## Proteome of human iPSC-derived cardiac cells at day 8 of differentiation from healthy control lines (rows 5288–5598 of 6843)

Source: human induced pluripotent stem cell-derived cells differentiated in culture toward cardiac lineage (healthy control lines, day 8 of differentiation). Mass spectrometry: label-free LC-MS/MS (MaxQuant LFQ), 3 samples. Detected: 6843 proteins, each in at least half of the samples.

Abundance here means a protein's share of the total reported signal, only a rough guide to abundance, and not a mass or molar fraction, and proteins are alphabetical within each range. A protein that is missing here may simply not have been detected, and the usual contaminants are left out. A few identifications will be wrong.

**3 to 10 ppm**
  Putative protein-lysine deacylase ABHD14B (ABHD14B)
  Active breakpoint cluster region-related protein (ABR)
  A disintegrin and metalloproteinase with thrombospondin motifs 1 (ADAMTS1)
  Activity-dependent neuroprotector homeobox protein 2 (ADNP2)
  Adenosylhomocysteinase 3 (AHCYL2)
  Alpha-protein kinase 3 (ALPK3)
  E3 ubiquitin-protein ligase AMFR (AMFR)
  Ankyrin repeat domain-containing protein 13A (ANKRD13A)
  Rho GTPase-activating protein 28 (ARHGAP28)
  ADP-ribosylation factor-like protein 6 (ARL6)
  Histone chaperone ASF1B (ASF1B)
  Argininosuccinate lyase (ASL)
  Sodium/potassium-transporting ATPase subunit alpha-3 (ATP1A3)
  Aurora kinase A (AURKA)
  B-cell lymphoma/leukemia 10 (BCL10)
  Bcl-2-like protein 1 (BCL2L1)
  Breast cancer type 1 susceptibility protein (BRCA1)
  BRI3-binding protein (BRI3BP)
  Breast cancer metastasis-suppressor 1 (BRMS1)
  UPF0729 protein C18orf32 (C18orf32)
  Uncharacterized protein C1orf21 (C1orf21)
  VWFA and cache domain-containing protein 1 (CACHD1)
  Voltage-dependent L-type calcium channel subunit beta-2 (CACNB2)
  Zinc finger protein castor homolog 1 (CASZ1)
  Coiled-coil and C2 domain-containing protein 1A (CC2D1A)
  Coiled-coil domain-containing protein 137 (CCDC137)
  Coiled-coil domain-containing protein 85C (CCDC85C)
  Coiled-coil domain-containing protein 9 (CCDC9)
  Cyclin-Y-like protein 1 (CCNYL1)
  OX-2 membrane glycoprotein (CD200)
  Sororin (CDCA5)
  Cyclin-dependent kinase 13 (CDK13)
  Mitochondrial tRNA methylthiotransferase CDK5RAP1 (CDK5RAP1)
  Centrosomal protein of 104 kDa (CEP104)
  Centrosome-associated protein CEP250 (CEP250)
  Mitochondrial intermembrane space import and assembly protein 40 (CHCHD4)
  Cartilage intermediate layer protein 2 (CILP2)
  Cip1-interacting zinc finger protein (CIZ1)
  CLK4-associating serine/arginine rich protein (CLASRP)
  C-Maf-inducing protein (CMIP)
  Conserved oligomeric Golgi complex subunit 1 (COG1)
  Conserved oligomeric Golgi complex subunit 8 (COG8)
  Collagen alpha-1(XIV) chain (COL14A1)
  Ubiquinone biosynthesis O-methyltransferase, mitochondrial (COQ3)
  Cytokine receptor-like factor 3 (CRLF3)
  Quinone oxidoreductase-like protein 1 (CRYZL1)
  Cystathionine gamma-lyase (CTH)
  Alpha-catulin (CTNNAL1)
  NADH-cytochrome b5 reductase 2 (CYB5R2)
  Cytohesin-2 (CYTH2)
  Discoidin, CUB and LCCL domain-containing protein 2 (DCBLD2)
  Probable ATP-dependent RNA helicase DDX59 (DDX59)
  Deoxyhypusine synthase (DHPS)
  DmX-like protein 1 (DMXL1)
  DnaJ homolog subfamily C member 21 (DNAJC21)
  Auxilin (DNAJC6)
  Dipeptidyl peptidase 9 (DPP9)
  Ribonuclease 3 (DROSHA)
  Kinetochore-associated protein DSN1 homolog (DSN1)
  Cytoplasmic dynein 1 intermediate chain 1 (DYNC1I1)
  E2F-associated phosphoprotein (EAPP)
  RNA polymerase II elongation factor ELL (ELL)
  ER membrane protein complex subunit 6 (EMC6)
  Endonuclease domain-containing 1 protein (ENDOD1)
  Bis(5'-adenosyl)-triphosphatase ENPP4 (ENPP4)
  GTPase Era, mitochondrial (ERAL1)
  3'-5' exoribonuclease 1 (ERI1)
  Epithelial splicing regulatory protein 1 (ESRP1)
  Ethanolamine kinase 1 (ETNK1)
  EVI5-like protein (EVI5L)
  Nuclease EXOG, mitochondrial (EXOG)
  Protein FAM184A (FAM184A)
  Protein FAM76B (FAM76B)
  Protein FAM8A1 (FAM8A1)
  Protein FAM91A1 (FAM91A1)
  Fanconi-associated nuclease 1 (FAN1)
  F-box only protein 28 (FBXO28)
  FH1/FH2 domain-containing protein 3 (FHOD3)
  Acyl-coenzyme A diphosphatase FITM2 (FITM2)
  Ribitol 5-phosphate transferase FKRP (FKRP)
  Tissue alpha-L-fucosidase (FUCA1)
  Galactose-1-phosphate uridylyltransferase (GALT)
  Gigaxonin (GAN)
  Intron Large complex component GCFC2 (GCFC2)
  ADP-ribosylation factor-binding protein GGA3 (GGA3)
  Geranylgeranyl pyrophosphate synthase (GGPS1)
  DNA replication complex GINS protein PSF1 (GINS1)
  Guanine nucleotide-binding protein subunit alpha-12 (GNA12)
  Guanine nucleotide-binding protein G(I)/G(S)/G(O) subunit gamma-2 (GNG2)
  Golgi phosphoprotein 3-like (GOLPH3L)
  Glutamate receptor-interacting protein 1 (GRIP1)
  G protein-coupled receptor kinase 6 (GRK6)
  Glycogen synthase kinase-3 alpha (GSK3A)
  General transcription factor IIH subunit 3 (GTF2H3)
  GTP-binding protein 2 (GTPBP2)
  HAUS augmin-like complex subunit 2 (HAUS2)
  HAUS augmin-like complex subunit 3 (HAUS3)
  Probable helicase with zinc finger domain (HELZ)
  Methyltransferase HEMK2 (HEMK2)
  GTPase HRas (HRAS)
  Heparan sulfate glucosamine 3-O-sulfotransferase 3B1 (HS3ST3B1/HS3ST3A1)
  Little elongation complex subunit 2 (ICE2)
  Intraflagellar transport protein 122 homolog (IFT122)
  IQ motif and SEC7 domain-containing protein 1 (IQSEC1)
  Protein jagged-1 (JAG1)
  Katanin p80 WD40 repeat-containing subunit B1 (KATNB1)
  Lysine-specific demethylase 5A (KDM5A)
  Vascular endothelial growth factor receptor 2 (KDR)
  Kinesin-like protein KIF13A (KIF13A)
  Kinesin-like protein KIF1C (KIF1C)
  Krueppel-like factor 12 (KLF12)
  Kelch-like protein 13 (KLHL13)
  Lipid droplet assembly factor 1 (LDAF1)
  Galectin-3-binding protein (LGALS3BP)
  Lysosomal acid lipase/cholesteryl ester hydrolase (LIPA)
  Volume-regulated anion channel subunit LRRC8E (LRRC8E)
  Melanoma-associated antigen D1 (MAGED1)
  Protein MAL2 (MAL2)
  Ensconsin (MAP7)
  Target of rapamycin complex 2 subunit MAPKAP1 (MAPKAP1)
  MAP kinase-activated protein kinase 3 (MAPKAPK3)
  MAP3K12-binding inhibitory protein 1 (MBIP)
  Acyl-coenzyme A thioesterase MBLAC2 (MBLAC2)
  Methylmalonyl-CoA epimerase, mitochondrial (MCEE)
  NADP-dependent malic enzyme (ME1)
  Mediator of RNA polymerase II transcription subunit 9 (MED9)
  Homeobox protein Meis2 (MEIS2)
  E3 ubiquitin-protein ligase MIB1 (MIB1)
  Calcium uptake protein 2, mitochondrial (MICU2)
  Matrix metalloproteinase-23 (MMP23B)
  CDK-activating kinase assembly factor MAT1 (MNAT1)
  MORF4 family-associated protein 1 (MRFAP1)
  Large ribosomal subunit protein bL34m (MRPL34)
  Myocardin-related transcription factor B (MRTFB)
  MSL complex subunit 3 (MSL3)
  Mitochondrial peptide methionine sulfoxide reductase (MSRA)
  NADH-ubiquinone oxidoreductase chain 4 (MT-ND4)
  Phosphatidylinositol-3,5-bisphosphate 3-phosphatase MTMR6 (MTMR6)
  Myotubularin-related protein 9 (MTMR9)
  Methionine synthase reductase (MTRR)
  Adenine DNA glycosylase (MUTYH)
  E3 ubiquitin-protein ligase MYCBP2 (MYCBP2)
  N-alpha-acetyltransferase 40 (NAA40)
  Cytoplasmic protein NCK2 (NCK2)
  Nuclear receptor corepressor 2 (NCOR2)
  Nuclear distribution protein nudE homolog 1 (NDE1)
  NADH dehydrogenase (ubiquinone) complex I, assembly factor 6 (NDUFAF6)
  Neudesin (NENF)
  Neurofibromin (NF1)
  Merlin (NF2)
  Nuclear factor NF-kappa-B p105 subunit (NFKB1)
  Non-homologous end-joining factor 1 (NHEJ1)
  Noggin (NOG)
  Neurogenic locus notch homolog protein 1 (NOTCH1)
  Protein NPAT (NPAT)
  Probable aminopeptidase NPEPL1 (NPEPL1)
  Kinetochore-associated protein NSL1 homolog (NSL1)
  E3 SUMO-protein ligase NSE2 (NSMCE2)
  5'-nucleotidase domain-containing protein 3 (NT5DC3)
  Neurotensin/neuromedin N (NTS)
  Nucleoporin NUP42 (NUP42)
  Nucleolar and spindle-associated protein 1 (NUSAP1)
  ORC ubiquitin ligase 1 (OBI1)
  Olfactomedin-like protein 3 (OLFML3)
  Oxysterol-binding protein-related protein 1 (OSBPL1A)
  Oxidation resistance protein 1 (OXR1)
  Transmembrane prolyl 4-hydroxylase (P4HTM)
  Poly(rC)-binding protein 4 (PCBP4)
  Protocadherin gamma-C4 (PCDHGC4)
  Polycomb group RING finger protein 6 (PCGF6)
  Procollagen C-endopeptidase enhancer 2 (PCOLCE2)
  Phosducin-like protein (PDCL)
  Podoplanin (PDPN)
  Peroxisomal membrane protein PEX16 (PEX16)
  6-phosphofructo-2-kinase/fructose-2,6-bisphosphatase 2 (PFKFB2)
  6-phosphofructo-2-kinase/fructose-2,6-bisphosphatase 3 (PFKFB3)
  CDP-diacylglycerol--glycerol-3-phosphate 3-phosphatidyltransferase, mitochondrial (PGS1)
  Pleckstrin homology-like domain family B member 2 (PHLDB2)
  E3 SUMO-protein ligase PIAS4 (PIAS4)
  Pituitary homeobox 2 (PITX2)
  Plexin-B1 (PLXNB1)
  Melanocyte protein PMEL (PMEL)
  Phosphomannomutase 1 (PMM1)
  DNA-directed RNA polymerase III subunit RPC6 (POLR3F)
  Popeye domain-containing protein 2 (POPDC2)
  Serine/threonine-protein phosphatase 2A 55 kDa regulatory subunit B delta isoform (PPP2R2D)
  Serine/threonine-protein phosphatase 2B catalytic subunit beta isoform (PPP3CB)
  Serine/threonine-protein phosphatase 4 regulatory subunit 3B (PPP4R3B)
  PH and SEC7 domain-containing protein 3 (PSD3)
  Homologous-pairing protein 2 homolog (PSMC3IP)
  N-acetyltaurine hydrolase (PTER)
  Phosphatidylglycerophosphatase and protein-tyrosine phosphatase 1 (PTPMT1)
  Receptor-type tyrosine-protein phosphatase gamma (PTPRG)
  Receptor-type tyrosine-protein phosphatase zeta (PTPRZ1)
  Securin (PTTG1)
  Pseudouridine-5'-phosphatase (PUDP)
  Poliovirus receptor (PVR)
  PWWP domain-containing DNA repair factor 3A (PWWP3A)
  Queuine tRNA-ribosyltransferase catalytic subunit 1 (QTRT1)
  Ras-related protein Rab-28 (RAB28)
  Ras-related protein Rab-39B (RAB39B)
  Ras-related protein Rab-3B (RAB3B)
  Ras-related protein Rab-43 (RAB43)
  Ras GTPase-activating protein 2 (RASA2)
  Ras GTPase-activating protein nGAP (RASAL2)
  Retinoblastoma-associated protein (RB1)
  RB1-inducible coiled-coil protein 1 (RB1CC1)
  Reticulophagy regulator 2 (RETREG2)
  All-trans-retinol 13,14-reductase (RETSAT)
  Rhomboid domain-containing protein 2 (RHBDD2)
  Rho-related GTP-binding protein RhoB (RHOB)
  Serine/threonine-protein kinase RIO3 (RIOK3)
  Ribonuclease H2 subunit C (RNASEH2C)
  E3 ubiquitin-protein ligase RNF169 (RNF169)
  E3 ubiquitin-protein ligase RNF170 (RNF170)
  Ribosomal protein S6 kinase beta-2 (RPS6KB2)
  Lysine-specific demethylase 9 (RSBN1)
  Protein sidekick-2 (SDK2)
  Selenoprotein N (SELENON)
  Histone-lysine N-methyltransferase SETD2 (SETD2)
  SH3 domain-binding protein 5-like (SH3BP5L)
  SH3 domain-containing protein 19 (SH3D19)
  Protein Shroom3 (SHROOM3)
  Nucleotide exchange factor SIL1 (SIL1)
  Signal-induced proliferation-associated 1-like protein 1 (SIPA1L1)
  Tyrosine-protein phosphatase non-receptor type substrate 1 (SIRPA/SIRPB1)
  NAD-dependent protein deacylase sirtuin-6 (SIRT6)
  Mitochondrial ornithine transporter 1 (SLC25A15)
  Zinc transporter 6 (SLC30A6)
  Acetyl-coenzyme A transporter 1 (SLC33A1)
  Sodium-coupled neutral amino acid symporter 1 (SLC38A1)
  Solute carrier family 38 member 10 (SLC38A10)
  Sodium/hydrogen exchanger 1 (SLC9A1)
  Nonsense-mediated mRNA decay factor SMG7 (SMG7)
  Nonsense-mediated mRNA decay factor SMG9 (SMG9)
  Sorting nexin-33 (SNX33)
  Sterol O-acyltransferase 1 (SOAT1)
  Sperm-associated antigen 5 (SPAG5)
  Kunitz-type protease inhibitor 1 (SPINT1)
  CMP-N-acetylneuraminate-beta-galactosamide-alpha-2,3-sialyltransferase 1 (ST3GAL1)
  Suppressor of tumorigenicity 7 protein (ST7)
  Syntaxin-3 (STX3)
  Syntaxin-binding protein 4 (STXBP4)
  Transcription initiation factor TFIID subunit 1 (TAF1)
  Serine/threonine-protein kinase TAO2 (TAOK2)
  TBC1 domain family member 7 (TBC1D7)
  Testis-expressed protein 264 (TEX264)
  Trimethylguanosine synthase (TGS1)
  DNA transposase THAP9 (THAP9)
  Mitochondrial import inner membrane translocase subunit Tim17-B (TIMM17B)
  Metalloproteinase inhibitor 3 (TIMP3)
  TIMELESS-interacting protein (TIPIN)
  Tight junction-associated protein 1 (TJAP1)
  Serine/threonine-protein kinase tousled-like 1 (TLK1)
  Tomoregulin-1 (TMEFF1)
  Transmembrane protein 106B (TMEM106B)
  Transmembrane protein 132A (TMEM132A)
  DNA topoisomerase 2-binding protein 1 (TOPBP1)
  Protein-tyrosine sulfotransferase 2 (TPST2)
  E3 ubiquitin-protein ligase TRIM13 (TRIM13)
  E3 ubiquitin-protein ligase TRIM21 (TRIM21)
  E3 ubiquitin-protein ligase TRIM56 (TRIM56)
  Tetraspanin-6 (TSPAN6)
  Tetratricopeptide repeat protein 33 (TTC33)
  Dual specificity protein kinase TTK (TTK)
  Gamma-tubulin complex component 4 (TUBGCP4)
  Tyrosine-protein kinase receptor TYRO3 (TYRO3)
  S-adenosyl-L-methionine-dependent tRNA 4-demethylwyosine synthase TYW1 (TYW1/TYW1B)
  Ubiquitin-conjugating enzyme E2 R2 (UBE2R2)
  Ubinuclein-1 (UBN1)
  Uridine-cytidine kinase 1 (UCK1)
  UDP-glucuronosyltransferase 3A2 (UGT3A2)
  Vesicle transport protein USE1 (USE1)
  Upstream stimulatory factor 1 (USF1)
  Ubiquitin carboxyl-terminal hydrolase 19 (USP19)
  Ubiquitin carboxyl-terminal hydrolase 3 (USP3)
  Ubiquitin carboxyl-terminal hydrolase 32 (USP32)
  Ubiquitin carboxyl-terminal hydrolase 46 (USP46/USP12)
  Ubiquitin carboxyl-terminal hydrolase 8 (USP8)
  Vezatin (VEZT)
  WD repeat-containing protein 41 (WDR41)
  WD repeat domain phosphoinositide-interacting protein 2 (WIPI2)
  YEATS domain-containing protein 2 (YEATS2)
  Protein yippee-like 5 (YPEL5)
  Threonylcarbamoyl-AMP synthase (YRDC)
  E3 SUMO-protein ligase ZBED1 (ZBED1)
  Zinc finger and BTB domain-containing protein 11 (ZBTB11)
  Zinc finger and BTB domain-containing protein 14 (ZBTB14)
  Protein archease (ZBTB8OS)
  Zinc finger CCHC-type and RNA-binding motif-containing protein 1 (ZCRB1)
  Zinc finger homeobox protein 2 (ZFHX2)
  Zinc finger FYVE domain-containing protein 1 (ZFYVE1)
  Zinc finger protein 316 (ZNF316)
  Zinc finger protein 830 (ZNF830)
  Zinc finger ZZ-type and EF-hand domain-containing protein 1 (ZZEF1)

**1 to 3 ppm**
  Adhesion G protein-coupled receptor L1 (ADGRL1)
  Rho guanine nucleotide exchange factor 11 (ARHGEF11)
  BAG family molecular chaperone regulator 1 (BAG1)
  BolA-like protein 3 (BOLA3)
  Cyclin-T2 (CCNT2)
  Choline dehydrogenase, mitochondrial (CHDH)
  Protein Aster-A (GRAMD1A)
  Low-density lipoprotein receptor-related protein 4 (LRP4)
  Beta-mannosidase (MANBA)
  Mitogen-activated protein kinase kinase kinase kinase 3 (MAP4K3)
  5-cytosine rRNA methyltransferase NSUN4 (NSUN4)
  Pygopus homolog 2 (PYGO2)
  Cell cycle checkpoint protein RAD1 (RAD1)
  Mitochondrial mRNA pseudouridine synthase RPUSD3 (RPUSD3)
  Septin-5 (SEPTIN5)
  Guanine nucleotide exchange factor VAV3 (VAV3)